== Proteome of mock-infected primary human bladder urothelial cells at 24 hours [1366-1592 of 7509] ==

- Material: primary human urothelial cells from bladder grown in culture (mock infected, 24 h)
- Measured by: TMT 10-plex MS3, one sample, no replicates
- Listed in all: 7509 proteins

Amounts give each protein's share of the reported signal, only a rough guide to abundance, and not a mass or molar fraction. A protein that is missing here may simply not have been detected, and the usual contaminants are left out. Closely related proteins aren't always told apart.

Gene,Protein name,Abundance (ppm)
GSR,"Glutathione reductase, mitochondrial",190
IL1RN,Interleukin-1 receptor antagonist protein,190
SERPINE1,Plasminogen activator inhibitor 1,190
RANBP1,Ran-specific GTPase-activating protein,190
PRDX4,Peroxiredoxin-4,190
TUBB,Tubulin beta chain,190
SPECC1L,Cytospin-A,190
ZC3H7B,Zinc finger CCCH domain-containing protein 7B,190
PSMD5,26S proteasome non-ATPase regulatory subunit 5,190
COLGALT1,Procollagen galactosyltransferase 1,190
WDR70,WD repeat-containing protein 70,190
CTSB,Cathepsin B,190
PLEKHA7,Pleckstrin homology domain-containing family A member 7,190
CAT,Catalase,190
GBF1,Golgi-specific brefeldin A-resistance guanine nucleotide exchange factor 1,190
TGOLN2,Trans-Golgi network integral membrane protein 2,190
MT1G,Metallothionein-1G,190
CAMSAP1,Calmodulin-regulated spectrin-associated protein 1,190
RIF1,Telomere-associated protein RIF1,190
EXOC5,Exocyst complex component 5,190
NFKB1,Nuclear factor NF-kappa-B p105 subunit,190
HTT,Huntingtin,190
JPT2,Jupiter microtubule associated homolog 2,190
DIP2B,Disco-interacting protein 2 homolog B,190
PLOD3,Multifunctional procollagen lysine hydroxylase and glycosyltransferase LH3,190
BLMH,Bleomycin hydrolase,180
VDAC3,Non-selective voltage-gated ion channel VDAC3,180
RTKN,Rhotekin,180
CCDC6,Coiled-coil domain-containing protein 6,180
DLST,"Dihydrolipoyllysine-residue succinyltransferase component of 2-oxoglutarate dehydrogenase complex, mitochondrial",180
NMT1,Glycylpeptide N-tetradecanoyltransferase 1,180
HPRT1,Hypoxanthine-guanine phosphoribosyltransferase,180
HEATR5B,HEAT repeat-containing protein 5B,180
ANP32A,Acidic leucine-rich nuclear phosphoprotein 32 family member A,180
LCP1,Plastin-2,180
CRK,Adapter molecule crk,180
IGF2BP3,Insulin-like growth factor 2 mRNA-binding protein 3,180
MPRIP,Myosin phosphatase Rho-interacting protein,180
ALCAM,CD166 antigen,180
ZC3HAV1,Zinc finger CCCH-type antiviral protein 1,180
EHHADH,Peroxisomal bifunctional enzyme,180
IMPDH1,Inosine-5'-monophosphate dehydrogenase 1,180
RDH13,Retinol dehydrogenase 13,180
CHORDC1,Cysteine and histidine-rich domain-containing protein 1,180
LGALS3,Galectin-3,180
SPECC1,Cytospin-B,180
CBX5,Chromobox protein homolog 5,180
CCDC25,Coiled-coil domain-containing protein 25,180
DYNC1LI1,Cytoplasmic dynein 1 light intermediate chain 1,180
GNL2,Nucleolar GTP-binding protein 2,180
TUT7,Terminal uridylyltransferase 7,180
USP8,Ubiquitin carboxyl-terminal hydrolase 8,180
NCAPH,Condensin complex subunit 2,180
DTX3L,E3 ubiquitin-protein ligase DTX3L,180
PPP2R5D,Serine/threonine-protein phosphatase 2A 56 kDa regulatory subunit delta isoform,180
CSRP1,Cysteine and glycine-rich protein 1,180
MAP2K1,Dual specificity mitogen-activated protein kinase kinase 1,180
RIN1,Ras and Rab interactor 1,180
CUTA,Protein CutA,180
ARHGAP1,Rho GTPase-activating protein 1,180
DRG1,Developmentally-regulated GTP-binding protein 1,180
RPS12,Small ribosomal subunit protein eS12,180
LMAN1,Protein ERGIC-53,180
MRE11,Double-strand break repair protein MRE11,180
ITPR1,"Inositol 1,4,5-trisphosphate-gated calcium channel ITPR1",180
MRPS28,Small ribosomal subunit protein bS1m,180
SNX6,Sorting nexin-6,180
MCM5,DNA replication licensing factor MCM5,180
ERAP2,Endoplasmic reticulum aminopeptidase 2,180
CNP,"2',3'-cyclic-nucleotide 3'-phosphodiesterase",180
FXR1,RNA-binding protein FXR1,180
CPSF6,Cleavage and polyadenylation specificity factor subunit 6,180
RPL12,Large ribosomal subunit protein uL11,180
PRPS2,Ribose-phosphate pyrophosphokinase 2,180
ACOX1,Peroxisomal acyl-coenzyme A oxidase 1,180
PLXNA1,Plexin-A1,180
DDAH1,"N(G),N(G)-dimethylarginine dimethylaminohydrolase 1",180
GGCT,Gamma-glutamylcyclotransferase,180
CBR1,Carbonyl reductase [NADPH] 1,180
DCXR,L-xylulose reductase,180
PPME1,Protein phosphatase methylesterase 1,180
TP53I3,Quinone oxidoreductase PIG3,180
PSMB5,Proteasome subunit beta type-5,180
RAP1A,Ras-related protein Rap-1A,180
TXLNA,Alpha-taxilin,180
AP1M2,AP-1 complex subunit mu-2,180
PTPN12,Tyrosine-protein phosphatase non-receptor type 12,180
MVD,Diphosphomevalonate decarboxylase,180
NDUFA10,"NADH dehydrogenase [ubiquinone] 1 alpha subcomplex subunit 10, mitochondrial",180
DHRS4,Dehydrogenase/reductase SDR family member 4,180
DHX36,ATP-dependent DNA/RNA helicase DHX36,180
TBC1D15,TBC1 domain family member 15,180
LSG1,Large subunit GTPase 1 homolog,180
RAPH1,Ras-associated and pleckstrin homology domains-containing protein 1,180
PANK4,4'-phosphopantetheine phosphatase,180
RPS28,Small ribosomal subunit protein eS28,180
DDX42,ATP-dependent RNA helicase DDX42,180
PGM2,Phosphopentomutase,180
CMPK1,UMP-CMP kinase,180
SLC44A2,Choline transporter-like protein 2,180
FKBP15,FK506-binding protein 15,180
SAP18,Histone deacetylase complex subunit SAP18,180
PBDC1,Protein PBDC1,180
BROX,BRO1 domain-containing protein BROX,180
LYPLA2,Acyl-protein thioesterase 2,180
TRAPPC8,Trafficking protein particle complex subunit 8,180
PGM3,Phosphoacetylglucosamine mutase,180
DIDO1,Death-inducer obliterator 1,180
FAH,Fumarylacetoacetase,180
PACS1,Phosphofurin acidic cluster sorting protein 1,180
RDH11,Retinol dehydrogenase 11,180
RPS8,Small ribosomal subunit protein eS8,180
EIF1AX,"Eukaryotic translation initiation factor 1A, X-chromosomal",180
DNM3,Dynamin-3,180
LRRC8C,Volume-regulated anion channel subunit LRRC8C,180
MRPS31,Small ribosomal subunit protein mS31,180
CTPS1,CTP synthase 1,180
GLYR1,Cytokine-like nuclear factor N-PAC,180
ARF3,ADP-ribosylation factor 3,180
SEH1L,Nucleoporin SEH1,180
POLR1E,DNA-directed RNA polymerase I subunit RPA49,180
P4HA2,Prolyl 4-hydroxylase subunit alpha-2,180
COPS5,COP9 signalosome complex subunit 5,180
CYCS,Cytochrome c,180
ADAM10,Disintegrin and metalloproteinase domain-containing protein 10,180
ZPR1,Zinc finger protein ZPR1,180
APP,Amyloid-beta precursor protein,180
NSFL1C,NSFL1 cofactor p47,180
NUFIP2,FMR1-interacting protein NUFIP2,180
KIF11,Kinesin-like protein KIF11,180
TAOK3,Serine/threonine-protein kinase TAO3,170
HAUS6,HAUS augmin-like complex subunit 6,170
AIMP2,Aminoacyl tRNA synthase complex-interacting multifunctional protein 2,170
WIZ,Protein Wiz,170
GRSF1,G-rich sequence factor 1,170
PLPBP,Pyridoxal phosphate homeostasis protein,170
AFTPH,Aftiphilin,170
POP1,Ribonucleases P/MRP protein subunit POP1,170
MET,Hepatocyte growth factor receptor,170
DSTN,Destrin,170
ERCC6L,DNA excision repair protein ERCC-6-like,170
BANF1,Barrier-to-autointegration factor,170
PARN,Poly(A)-specific ribonuclease PARN,170
ACOT7,Cytosolic acyl coenzyme A thioester hydrolase,170
RFC4,Replication factor C subunit 4,170
ARHGEF1,Rho guanine nucleotide exchange factor 1,170
PPFIA1,Liprin-alpha-1,170
ATP2B4,Plasma membrane calcium-transporting ATPase 4,170
TMTC3,Protein O-mannosyl-transferase TMTC3,170
PSPH,Phosphoserine phosphatase,170
PLEKHA1,Pleckstrin homology domain-containing family A member 1,170
PUM1,Pumilio homolog 1,170
CYRIB,CYFIP-related Rac1 interactor B,170
PRPF4,U4/U6 small nuclear ribonucleoprotein Prp4,170
NAV1,Neuron navigator 1,170
CTNNBL1,Beta-catenin-like protein 1,170
GTF2F2,General transcription factor IIF subunit 2,170
KIF2A,Kinesin-like protein KIF2A,170
H1-5,Histone H1.5,170
CASP1,Caspase-1,170
DNAJC11,DnaJ homolog subfamily C member 11,170
NIPSNAP3A,Protein NipSnap homolog 3A,170
TGFBI,Transforming growth factor-beta-induced protein ig-h3,170
PRRC1,Protein PRRC1,170
ALDH2,"Aldehyde dehydrogenase, mitochondrial",170
KIFBP,KIF-binding protein,170
NEK9,Serine/threonine-protein kinase Nek9,170
HTRA1,Serine protease HTRA1,170
GPS1,COP9 signalosome complex subunit 1,170
USP10,Ubiquitin carboxyl-terminal hydrolase 10,170
DNAJC10,DnaJ homolog subfamily C member 10,170
PDXDC1,Pyridoxal-dependent decarboxylase domain-containing protein 1,170
PSMD7,26S proteasome non-ATPase regulatory subunit 7,170
ASS1,Argininosuccinate synthase,170
KIF3A,Kinesin-like protein KIF3A,170
GDI1,Rab GDP dissociation inhibitor alpha,170
ACTBL2,Beta-actin-like protein 2,170
RPL27,60S ribosomal protein L27,170
COG5,Conserved oligomeric Golgi complex subunit 5,170
RPL9,Large ribosomal subunit protein uL6,170
ATG7,Ubiquitin-like modifier-activating enzyme ATG7,170
MAD1L1,Mitotic spindle assembly checkpoint protein MAD1,170
SACS,Sacsin,170
AKAP8L,A-kinase anchor protein 8-like,170
NHERF1,Na(+)/H(+) exchange regulatory cofactor NHE-RF1,170
ACBD3,Golgi resident protein GCP60,170
WDR91,WD repeat-containing protein 91,170
RBM8A,RNA-binding protein 8A,170
AK4,"Adenylate kinase 4, mitochondrial",170
PHF14,PHD finger protein 14,170
PARG,Poly(ADP-ribose) glycohydrolase,170
ERBIN,Erbin,170
FKBP9,Peptidyl-prolyl cis-trans isomerase FKBP9,170
RBM19,Probable RNA-binding protein 19,170
UTP15,U3 small nucleolar RNA-associated protein 15 homolog,170
SYK,Tyrosine-protein kinase SYK,170
PRP4K,Serine/threonine-protein kinase PRP4 homolog,170
AMPD2,AMP deaminase 2,170
AP1G1,AP-1 complex subunit gamma-1,170
RPL24,Large ribosomal subunit protein eL24,170
PHF2,Lysine-specific demethylase PHF2,170
SPATS2,Spermatogenesis-associated serine-rich protein 2,170
SMS,Spermine synthase,170
FAM3C,Protein FAM3C,170
ELAC2,Zinc phosphodiesterase ELAC protein 2,170
LMAN2,Vesicular integral-membrane protein VIP36,170
WBP11,WW domain-binding protein 11,170
H2AC11,Histone H2A type 1,170
RPL28,Large ribosomal subunit protein eL28,170
RPL38,Large ribosomal subunit protein eL38,170
ATP6V1C1,V-type proton ATPase subunit C 1,170
ZC3H18,Zinc finger CCCH domain-containing protein 18,170
EXOSC10,Exosome complex component 10,170
MARK2,Serine/threonine-protein kinase MARK2,170
FMR1,Fragile X messenger ribonucleoprotein 1,170
ALYREF,THO complex subunit 4,170
SRP14,Signal recognition particle 14 kDa protein,170
GYS1,"Glycogen [starch] synthase, muscle",170
RBM26,RNA-binding protein 26,170
EIF2B1,Translation initiation factor eIF2B subunit alpha,170
MED1,Mediator of RNA polymerase II transcription subunit 1,170
RBM27,RNA-binding protein 27,170
TBC1D9B,TBC1 domain family member 9B,170
EBNA1BP2,Probable rRNA-processing protein EBP2,170
LRPAP1,Alpha-2-macroglobulin receptor-associated protein,170
STT3B,Dolichyl-diphosphooligosaccharide--protein glycosyltransferase subunit STT3B,170
TIMM44,Mitochondrial import inner membrane translocase subunit TIM44,170